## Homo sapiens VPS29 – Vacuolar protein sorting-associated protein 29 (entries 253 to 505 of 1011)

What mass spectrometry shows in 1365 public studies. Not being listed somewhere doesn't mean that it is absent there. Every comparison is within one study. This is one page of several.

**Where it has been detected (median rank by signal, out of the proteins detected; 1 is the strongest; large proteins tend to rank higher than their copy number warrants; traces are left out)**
* MNT-1 cells; no. 1100 of 5800 (2 studies, 630 to 1600)
* Panc-1 cells; no. 1100 of 5600 (8 studies, middle half 940 to 1100)
* SW480 cells; no. 1200 of 6500 (9 studies, middle half 1200 to 1600)
* MIA PaCa-2 cells; no. 1100 of 5100 (13 studies, middle half 900 to 1300)
* oocytes; no. 650 of 1900 (1 study)
* NCI-H23 cells; no. 1100 of 5400 (2 studies, 1000 to 1200)
* adipose-derived stem cells; no. 830 of 3100 (1 study)
* pancreatic neuroendocrine neoplasm; no. 1200 of 7000 (1 study)
* HEK293 Flp-In cells; no. 1400 of 8400 (1 study)
* LNCaP cells; no. 1200 of 6100 (6 studies, 510 to 1500)
* cultured cancer cells; no. 1400 of 8300 (1 study)
* dental pulp stem cells; no. 990 of 4400 (1 study)
* naive T cells; no. 1100 of 5400 (1 study)
* OCI-AML2 cells; no. 1100 of 5200 (2 studies, 1000 to 1200)
* SGBS preadipocytes; no. 770 of 2600 (1 study)
* neural stem cells; no. 1400 of 8400 (2 studies, 1000 to 1800)
* K562 cells; no. 1200 of 5900 (23 studies, middle half 960 to 1600)
* iPSC-derived midbrain progenitor cells; no. 1200 of 6700 (1 study)
* epidermis; no. 770 of 2600 (1 study)
* prefrontal cortex; no. 1100 of 5100 (2 studies, 820 to 1300)
* aortic valve; no. 940 of 3800 (1 study)
* thyroid gland; no. 970 of 4100 (2 studies, 600 to 1300)
* pancreatic cancer cells; no. 1200 of 6300 (3 studies, 610 to 2100)
* paraganglioma; no. 890 of 3500 (1 study)
* trophoblast stem cells; no. 1100 of 5200 (2 studies, 820 to 1400)
* pancreatic islets; no. 1000 of 4700 (3 studies, 720 to 1300)
* JHOC-5 cells; no. 1300 of 6900 (2 studies, 740 to 1800)
* lung; no. 880 of 3400 (9 studies, middle half 780 to 1300)
* bone marrow reticulocytes; no. 640 of 1700 (1 study)
* alveolar type 2 epithelial cells; no. 780 of 2600 (1 study)
* adrenal gland; no. 1200 of 6300 (3 studies, 690 to 1300)
* hepatic stellate cells; no. 1200 of 6400 (1 study)
* esophagus; no. 1200 of 5800 (3 studies, 210 to 1300)
* MEG-01 cells; no. 1300 of 7300 (2 studies, 930 to 1700)
* meningioma; no. 620 of 1600 (2 studies, 600 to 640)
* mesenchymal stem cells; no. 1100 of 4800 (4 studies, 1000 to 1500)
* parietal cortex; no. 940 of 3700 (1 study)
* Ishikawa cells; no. 1100 of 5400 (2 studies, 830 to 1400)
* patient-derived glioblastoma cells; no. 990 of 4100 (1 study)
* colorectal tumor; no. 980 of 4000 (5 studies, 800 to 1700)
* LM2 cells; no. 1300 of 7400 (1 study)
* keratinocytes; no. 990 of 4100 (6 studies, 540 to 1300)
* NCI-H838 cells; no. 870 of 3100 (1 study)
* LX-2 cells; no. 1300 of 7300 (2 studies, 860 to 1800)
* Calu-3 cells; no. 1300 of 7400 (2 studies, 650 to 2000)
* Flp-In 293 cells; no. 1400 of 7700 (1 study)
* NCI-H292 cells; no. 700 of 2000 (1 study)
* epidermal keratinocytes; no. 790 of 2600 (2 studies, 700 to 890)
* LS1034 cells; no. 1400 of 7900 (1 study)
* LGG275 astrocytoma cells; no. 1100 of 5300 (1 study)
* SK-MEL-239 cells; no. 1100 of 4700 (1 study)
* sonicate fluid; no. 820 of 2700 (1 study)
* colon organoids; no. 910 of 3300 (3 studies, 730 to 1300)
* exocrine pancreas; no. 1200 of 5800 (2 studies, 1100 to 1300)
* melanoma; no. 1300 of 7300 (3 studies, 900 to 2800)
* dermal interstitial fluid; no. 560 of 1300 (1 study)
* PSN1 cells; no. 1500 of 8900 (1 study)
* THP-1 macrophages; no. 890 of 3200 (11 studies, middle half 740 to 1000)
* MFM223 and MDA-MB-231 cells; no. 1300 of 6900 (1 study)
* meibomian gland carcinoma cells; no. 970 of 3800 (1 study)
* VCaP cells; no. 1300 of 6300 (2 studies, 1200 to 1300)
* HFFF2 cells (Homo sapiens with Human betaherpesvirus 5); no. 1300 of 6800 (1 study)
* lymph node perfusate; no. 610 of 1500 (1 study)
* MUTZ-3 cells; no. 1000 of 4200 (1 study)
* white matter; no. 880 of 3100 (4 studies, 710 to 1300)
* colon goblet cells; no. 1300 of 6800 (1 study)
* AC16 cells; no. 1300 of 6500 (2 studies, 1000 to 1500)
* HEK293 cells; no. 1200 of 5700 (50 studies, middle half 960 to 1500)
* U1 cells (Homo sapiens with Human immunodeficiency virus 1); no. 1300 of 6400 (1 study)
* epithelial cells; no. 850 of 2900 (1 study)
* cerebellum; no. 980 of 3700 (5 studies, 380 to 1600)
* SW620 cells; no. 1100 of 5000 (6 studies, 930 to 1400)
* HUVEC-CS cells; no. 1200 of 5900 (1 study)
* tumor interstitial fluid; no. 760 of 2200 (1 study)
* PL45 cells; no. 800 of 2500 (1 study)
* ECRF24 cells; no. 930 of 3300 (1 study)
* Hs 578T cells; no. 1200 of 5800 (1 study)
* carotid artery; no. 750 of 2200 (1 study)
* Calu-3 cells (Homo sapiens with Severe acute respiratory syndrome coronavirus 2); no. 1400 of 7400 (4 studies, 620 to 1700)
* SUM159PT cells; no. 1200 of 5600 (5 studies, 680 to 2100)
* naive B cells; no. 920 of 3300 (2 studies, 680 to 1200)
* SW48 cells; no. 940 of 3400 (1 study)
* anus; no. 820 of 2600 (1 study)
* heart; no. 1100 of 4200 (3 studies, 700 to 1800)
* pleura; no. 1200 of 5500 (1 study)
* THP-1 cells (Homo sapiens with Mycobacterium marinum); no. 900 of 3100 (1 study)
* skin; no. 950 of 3400 (11 studies, middle half 910 to 1200)
* brain microvascular endothelial cells; no. 1100 of 4900 (5 studies, 920 to 1800)
* PNT1A cells; no. 1200 of 5300 (1 study)
* OVCAR-3 cells; no. 1500 of 8700 (2 studies, 1400 to 1600)
* MO3.13 cells; no. 910 of 3200 (1 study)
* cartilage chondrocytes; no. 900 of 3100 (1 study)
* reticulocytes; no. 560 of 1200 (1 study)
* colon cancer cells; no. 1300 of 6100 (1 study)
* KG-1 cells; no. 1300 of 6000 (1 study)
* NIH:OVCAR-3 cells; no. 1100 of 4900 (1 study)
* MDA-MB-231-LM2 cells; no. 1200 of 5600 (1 study)
* OV231 cells; no. 1400 of 7200 (1 study)
* tumor-associated macrophages; no. 1100 of 4700 (2 studies, 920 to 1300)
* U-87 MG cells; no. 1200 of 5200 (4 studies, 620 to 1800)
* DLD-1 cells; no. 1100 of 4200 (8 studies, middle half 990 to 1200)
* tumor pericytes; no. 1200 of 5600 (1 study)
* iPSC-derived endothelial cells; no. 1300 of 6700 (1 study)
* DKFZ-BT66 cells; no. 1200 of 5700 (1 study)
* acute myeloid leukemia cells; no. 1100 of 4300 (1 study)
* brown adipocytes; no. 910 of 3100 (1 study)
* luminal progenitor cells; no. 1300 of 5800 (1 study)
* colon; no. 1100 of 4300 (9 studies, middle half 1000 to 1200)
* Kasumi-1 cells; no. 1100 of 4500 (3 studies, 930 to 1100)
* sperm; no. 1100 of 4500 (6 studies, 470 to 1500)
* WaGa cells (Homo sapiens with Merkel cell polyomavirus); no. 1100 of 4200 (1 study)
* lymphoma cell lines; no. 1600 of 9100 (1 study)
* iPSC-derived neuronal cells; no. 1500 of 7600 (1 study)
* BT-474 cells; no. 1300 of 5800 (4 studies, 1100 to 2500)
* LM3 cells; no. 1200 of 5300 (1 study)
* chronic lymphocytic leukemia cells; no. 1000 of 3800 (3 studies, 740 to 1400)
* induced regulatory T cells; no. 990 of 3500 (1 study)
* air-liquid interface bronchial epithelial cultures (Homo sapiens with Rhinovirus C); no. 740 of 1900 (1 study)
* BT-20 cells; no. 1300 of 6000 (2 studies, 490 to 2100)
* Huh7 cells; no. 1400 of 7200 (11 studies, middle half 1000 to 1800)
* RD cells; no. 1500 of 7700 (2 studies, 1400 to 1600)
* endothelial colony forming cells; no. 1500 of 8300 (1 study)
* SCC61 cells; no. 970 of 3300 (1 study)
* Ewing sarcoma xenograft tumors (Homo sapiens with Mus musculus); no. 1300 of 5600 (1 study)
* skeletal muscle organoids; no. 510 of 920 (1 study)
* A-498 cells; no. 1200 of 5300 (2 studies, 1200 to 1300)
* HT-29 cells; no. 1400 of 7100 (6 studies, 1200 to 2200)
* fibroblasts (Homo sapiens with human cytomegalovirus); no. 1400 of 6600 (1 study)
* A549-ACE2 cells; no. 1300 of 5700 (3 studies, 620 to 2000)
* glomeruli; no. 1100 of 4000 (2 studies)
* brain organoids (Homo sapiens with Oropouche virus); no. 1200 of 5200 (1 study)
* PeTa cells; no. 1000 of 3700 (1 study)
* anterior lens capsule; no. 1300 of 5500 (1 study)
* dermal lymphatic endothelial cells; no. 1200 of 4600 (1 study)
* LP-1 cells; no. 1500 of 8100 (1 study)
* fibroblasts; no. 1400 of 6800 (5 studies, 730 to 2800)
* cancer cell lines; no. 1400 of 6900 (2 studies, 1300 to 1600)
* amniotic fluid cells; no. 900 of 2700 (1 study)
* transplanted colon organoids; no. 1200 of 4700 (1 study)
* U937 cells; no. 1300 of 5400 (6 studies, 1000 to 1600)
* aortic smooth muscle cells; no. 1300 of 5300 (1 study)
* iPSC-derived astrocytes (Homo sapiens with JC polyomavirus); no. 1500 of 7600 (1 study)
* Huh1 cells; no. 1300 of 5900 (2 studies, 950 to 1700)
* MDA-MB-468 cells; no. 1300 of 5600 (5 studies, 1100 to 1800)
* induced hepatocytes; no. 1300 of 5900 (1 study)
* low-density neutrophils; no. 990 of 3200 (1 study)
* cytotrophoblast progenitor cells; no. 940 of 2900 (1 study)
* liver spheroids; no. 1300 of 5900 (1 study)
* glioblastoma cells; no. 1200 of 5000 (6 studies, 860 to 1900)
* gingival crevicular fluid (Homo sapiens with microbial community); no. 860 of 2500 (1 study)
* metastatic tumor; no. 790 of 2100 (1 study)
* T47D cells; no. 1100 of 4300 (8 studies, middle half 860 to 1400)
* intrahepatic cholangiocarcinoma cell lines; no. 900 of 2700 (1 study)
* A431/CCKBR cells; no. 1000 of 3500 (1 study)
* Capan-2 cells; no. 850 of 2400 (3 studies, 780 to 990)
* induced pluripotent stem cells; no. 1500 of 7300 (18 studies, middle half 1000 to 1700)
* neuroepithelial stem cells; no. 990 of 3200 (1 study)
* SW1990 cells; no. 1500 of 7000 (1 study)
* A375 cells; no. 1300 of 5900 (14 studies, middle half 1100 to 1600)
* A549-ACE2 cells (Homo sapiens with Severe acute respiratory syndrome coronavirus 2); no. 1300 of 5700 (3 studies, 570 to 2000)
* sensorimotor cortex; no. 990 of 3200 (1 study)
* thrombus; no. 840 of 2300 (1 study)
* HEL92.1.7 cells; no. 1300 of 5800 (1 study)
* placenta; no. 780 of 2000 (2 studies, 710 to 860)
* seminal vesicle; no. 750 of 1800 (1 study)
* H4 cells; no. 1300 of 5100 (1 study)
* heart left ventricle; no. 1300 of 5500 (3 studies, 760 to 1700)
* iPSC-derived cardiac cells; no. 1500 of 6800 (1 study)
* embryo; no. 610 of 1200 (1 study)
* foreskin fibroblasts; no. 960 of 3000 (3 studies, 440 to 1400)
* QBI-293 cells; no. 1500 of 7000 (1 study)
* H292 cells; no. 720 of 1700 (1 study)
* SK-N-BE(2) cells; no. 1400 of 6600 (2 studies)
* HEK293T cells; no. 1300 of 5400 (43 studies, middle half 950 to 1600)
* kidney; no. 980 of 3100 (8 studies, middle half 810 to 1200)
* 22Rv1 cells; no. 1300 of 5100 (8 studies, middle half 1000 to 1600)
* retina; no. 1100 of 4100 (2 studies, 940 to 1300)
* HT-1080 cells; no. 1300 of 5000 (5 studies, 940 to 2100)
* T-REx-293 cells; no. 1500 of 7100 (2 studies, 1100 to 1900)
* HFF-1 cells; no. 1200 of 4700 (4 studies, 270 to 1800)
* iPSC-derived skeletal muscle cells; no. 600 of 1200 (1 study)
* KM12L4a cells; no. 1300 of 5600 (1 study)
* hippocampus; no. 1100 of 4100 (3 studies, 760 to 1400)
* enteroids; no. 1400 of 6300 (1 study)
* SET-2 cells; no. 1400 of 5900 (1 study)
* CD4+CCR6+ T cells; no. 1300 of 5000 (1 study)
* peripheral blood mononuclear cells; no. 1400 of 5900 (5 studies, 590 to 2200)
* medulla oblongata; no. 960 of 2900 (1 study)
* dorsolateral prefrontal cortex; no. 950 of 2800 (1 study)
* WM239A cells; no. 1500 of 7200 (1 study)
* SK-BR-3 cells; no. 1300 of 5600 (3 studies, 900 to 2700)
* skin fibroblasts; no. 1100 of 3800 (7 studies, 510 to 2000)
* iPSC-derived astrocytes; no. 1500 of 6800 (4 studies, 980 to 2100)
* glioma stem cells; no. 1500 of 7000 (3 studies, 840 to 1800)
* femoral artery; no. 1100 of 3600 (1 study)
* MCF10A cells; no. 1200 of 4500 (10 studies, middle half 1000 to 1400)
* granulosa cells; no. 1100 of 4000 (4 studies, 950 to 1800)
* AML cells; no. 1400 of 5800 (4 studies, 1200 to 1400)
* ChiPS4 cells; no. 1100 of 3900 (1 study)
* Ramos cells; no. 1200 of 4500 (5 studies, 930 to 1900)
* CD8+ T cell clones; no. 970 of 2800 (1 study)
* MOLM-13 cells; no. 1400 of 5800 (3 studies, 1000 to 2000)
* OVSAHO cells; no. 1300 of 5000 (1 study)
* pancreatic β-like cell spheroids; no. 880 of 2400 (1 study)
* SNU-C5 cells (Homo sapiens with Escherichia coli); no. 1700 of 9100 (1 study)
* adipocytes; no. 1100 of 3700 (2 studies, 860 to 1400)
* Caco-2 cells (Homo sapiens with Severe acute respiratory syndrome coronavirus 2); no. 1300 of 5100 (4 studies, 670 to 2400)
* Hs 766T cells; no. 890 of 2400 (2 studies, 790 to 1000)
* IMR-32 cells; no. 1000 of 3200 (1 study)
* dermis; no. 770 of 1800 (2 studies, 380 to 1200)
* T2 cells; no. 1300 of 4700 (1 study)
* bile; no. 830 of 2000 (2 studies, 740 to 920)
* MCF7 cells; no. 1200 of 4600 (31 studies, middle half 940 to 1700)
* astrocytes (Homo sapiens with Severe acute respiratory syndrome coronavirus 2); no. 1400 of 5600 (1 study)
* platelets; no. 1100 of 3500 (5 studies, 850 to 1300)
* BT-549 cells; no. 1400 of 5900 (4 studies, 300 to 2300)
* HFFF2 cells; no. 1500 of 6700 (1 study)
* HCA2 fibroblasts; no. 820 of 2000 (1 study)
* KG-1a cells; no. 1400 of 6000 (1 study)
* SD-1 cells; no. 1400 of 5700 (1 study)
* SNU-C5 cells; no. 1700 of 8000 (1 study)
* A375R cells; no. 1400 of 5600 (1 study)
* semen; no. 790 of 1800 (1 study)
* SK-HEP-1 cells; no. 1100 of 3600 (1 study)
* right atrial appendage; no. 1200 of 3900 (1 study)
* H1688 cells; no. 870 of 2200 (1 study)
* differentiated neurons; no. 1100 of 3200 (1 study)
* bone marrow mesenchymal stem cells; no. 1200 of 4000 (3 studies, 630 to 2700)
* amygdala; no. 780 of 1700 (1 study)
* urinary bladder; no. 1300 of 4600 (1 study)
* saliva (microbial community with Homo sapiens); no. 630 of 1100 (1 study)
* stem cell-derived islets; no. 1300 of 4700 (1 study)
* HPDE cells; no. 950 of 2500 (1 study)
* BeWo b30 cells; no. 1200 of 4000 (1 study)
* activated CD4+ T cells; no. 1100 of 3400 (1 study)
* maternal-fetal contact region; no. 660 of 1200 (1 study)
* lung tumor; no. 1300 of 4700 (5 studies, 1100 to 2300)
* HFF-1 cells (Homo sapiens with Human betaherpesvirus 5); no. 1400 of 5100 (1 study)
* nasal mucosa; no. 1200 of 4000 (1 study)
* Panc 10.05 cells; no. 1400 of 5500 (1 study)
* A549-hACE2 cells; no. 1600 of 6700 (1 study)
* stem cell-derived cerebral organoids; no. 1400 of 5600 (1 study)
* interventricular septum; no. 1400 of 5400 (1 study)
* HepG2 cells; no. 1500 of 6200 (19 studies, middle half 1100 to 1900)
* Tig120 fibroblasts; no. 1100 of 3500 (1 study)
* HCCLM3 cells; no. 1500 of 5800 (1 study)
* HepaRG cells; no. 910 of 2200 (3 studies, 900 to 990)
* HD-MB03 cells; no. 1300 of 4300 (2 studies, 1100 to 1400)
* trophectoderm-like cells; no. 1800 of 8600 (1 study)
* iPSC-derived cardiomyocytes; no. 1500 of 6100 (6 studies, 580 to 2500)
* TEX cells; no. 1600 of 6800 (1 study)
* right ventricle myocardium; no. 1000 of 2600 (1 study)
* hTERT RPE-1 cells; no. 1600 of 7100 (3 studies, 820 to 2200)